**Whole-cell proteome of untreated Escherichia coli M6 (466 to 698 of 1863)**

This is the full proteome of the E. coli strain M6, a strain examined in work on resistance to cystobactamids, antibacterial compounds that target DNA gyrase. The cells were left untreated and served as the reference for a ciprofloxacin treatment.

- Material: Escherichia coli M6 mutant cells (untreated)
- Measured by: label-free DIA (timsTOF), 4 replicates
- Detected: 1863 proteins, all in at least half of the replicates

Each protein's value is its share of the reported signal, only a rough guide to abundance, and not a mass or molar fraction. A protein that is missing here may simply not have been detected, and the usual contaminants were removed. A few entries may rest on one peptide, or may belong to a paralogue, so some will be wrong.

sdhB: 380 ppm; ltaE: 380 ppm; roxA: 380 ppm; add: 370 ppm; ynfF: 370 ppm; yfeX: 370 ppm; pspB: 370 ppm; udk: 370 ppm; srlD: 370 ppm; hinT: 370 ppm; glnB: 370 ppm; yqjD: 370 ppm; ispG: 370 ppm; ruvA: 370 ppm; ycaO: 370 ppm; dld: 370 ppm; prc: 370 ppm; hldD: 360 ppm; pepE: 360 ppm; ribC: 360 ppm; deoA: 360 ppm; glpD: 360 ppm; nfuA: 360 ppm; ygiV: 360 ppm; tdh: 350 ppm; luxS: 350 ppm; mtlD: 350 ppm.
galS: 350 ppm; yagF: 350 ppm; ffh: 350 ppm; mukB: 350 ppm; adk: 350 ppm; hdhA: 350 ppm; stpA: 350 ppm; bamD: 350 ppm; mtlA: 340 ppm; yceH: 340 ppm; hflX: 340 ppm; iscA: 340 ppm; rpsP: 340 ppm; mfd: 340 ppm; pntB: 340 ppm; yhgF: 340 ppm; tolQ: 340 ppm; tehB: 340 ppm; yqhD: 340 ppm; ynjE: 340 ppm; pqiA: 330 ppm; glgB: 330 ppm; yihD: 330 ppm; aroC: 330 ppm; dapA: 330 ppm; apt: 330 ppm; mrp: 330 ppm.
lplA: 330 ppm; nrdB: 330 ppm; mtfA: 330 ppm; cpdA: 330 ppm; atpG: 330 ppm; mtnN: 330 ppm; preA: 330 ppm; rnc: 330 ppm; rfbA: 320 ppm; prfA: 320 ppm; mog: 320 ppm; arnC: 320 ppm; degP: 320 ppm; prfC: 320 ppm; wzzB: 320 ppm; corC: 320 ppm; rimM: 320 ppm; gpt: 320 ppm; fur: 320 ppm; ibpA: 310 ppm; relE: 310 ppm; fabH: 310 ppm; glf: 310 ppm; folX: 310 ppm; folE: 310 ppm; hisS: 310 ppm; yciI: 310 ppm.
arnB: 310 ppm; metI: 310 ppm; yjjI: 310 ppm; yciA: 310 ppm; tdcG: 310 ppm; cfa: 300 ppm; tdcB: 300 ppm; ydhF: 300 ppm; metL: 300 ppm; cpdB: 300 ppm; parC: 300 ppm; bglX: 300 ppm; pyrG: 300 ppm; agp: 300 ppm; trpB: 300 ppm; fis: 300 ppm, found in 3 of 4; ribA: 300 ppm; frdD: 290 ppm; polB: 290 ppm; der: 290 ppm; gpr: 290 ppm; trmJ: 290 ppm; tsaB: 290 ppm; trmA: 290 ppm; uxuA: 290 ppm; glpQ: 280 ppm; yfcL: 280 ppm.
ppiD: 280 ppm; eptA: 280 ppm; uvrB: 280 ppm; pmbA: 280 ppm; lrhA: 280 ppm; rof: 280 ppm; proXp-y: 280 ppm; yfgD: 280 ppm; metG: 280 ppm; dnaA: 280 ppm; yajC: 280 ppm; cspA: 280 ppm; bcp: 280 ppm; murE: 280 ppm; ansA: 270 ppm; narG: 270 ppm; hemC: 270 ppm; ispE: 270 ppm; mprA: 270 ppm; yfiF: 270 ppm; yciN: 270 ppm; moaC: 270 ppm; dppA: 270 ppm; rfbC: 270 ppm; dksA: 270 ppm; yajQ: 270 ppm; ubiE: 270 ppm.
malQ: 270 ppm; proC: 260 ppm; fucI: 260 ppm; sdaB: 260 ppm; garR: 260 ppm; ygiC: 260 ppm; yeeZ: 260 ppm; yfgM: 260 ppm; yejL: 260 ppm; oppD: 260 ppm; btsT: 260 ppm; pdxI: 260 ppm; yegP: 260 ppm; hypB: 260 ppm; yicC: 260 ppm; alaC: 260 ppm; manZ: 260 ppm; arnA: 260 ppm; fruA: 260 ppm; tsaD: 260 ppm; glnQ: 260 ppm; suhB: 260 ppm; engB: 250 ppm; ompT: 250 ppm; tktB: 250 ppm; yeiP: 250 ppm; rnr: 250 ppm.
rsxC: 250 ppm; malM: 250 ppm; mnmG: 250 ppm; hemY: 250 ppm; mukF: 250 ppm; thiL: 250 ppm; fucO: 250 ppm; ybjP: 250 ppm; fkpA: 250 ppm; pdxB: 240 ppm; dsbA: 240 ppm; yeaG: 240 ppm; gshA: 240 ppm; hisG: 240 ppm; ygiM: 240 ppm; cysJ: 240 ppm; ybeZ: 240 ppm; nagC: 240 ppm; aroB: 240 ppm; gloC: 240 ppm; uxuB: 240 ppm; yajO: 240 ppm; ftsA: 240 ppm; ldhA: 240 ppm; sspB: 240 ppm; pyrF: 240 ppm; ychN: 240 ppm.
pheA: 240 ppm; xdhA: 240 ppm; fumB: 240 ppm; ycbZ: 240 ppm; rlmI: 240 ppm; gltB: 240 ppm; dsbC: 240 ppm; fdoH: 230 ppm; rfbD: 230 ppm; zwf: 230 ppm; dmsB/ynfG: 230 ppm; frdC: 230 ppm; yhiI: 230 ppm; tolB: 230 ppm; ftsI: 230 ppm; glgP: 230 ppm; narP: 230 ppm; slyD: 230 ppm; pdxJ: 230 ppm; ybjQ: 230 ppm; gpmI: 230 ppm; rpiA: 230 ppm; dkgA: 220 ppm; rlmH: 220 ppm; elaA: 220 ppm; gabD: 220 ppm; pspC: 220 ppm.
moeA: 220 ppm; ycdY: 220 ppm; sseA: 220 ppm; cmoA: 220 ppm; yggS: 220 ppm; rsuA: 220 ppm; rsmA: 220 ppm; ptsG: 220 ppm; hemB: 220 ppm; rapA: 220 ppm; trmD: 220 ppm; lexA: 220 ppm; wecE: 210 ppm; purH: 210 ppm; dapB: 210 ppm; qorA: 210 ppm; rsmE: 210 ppm.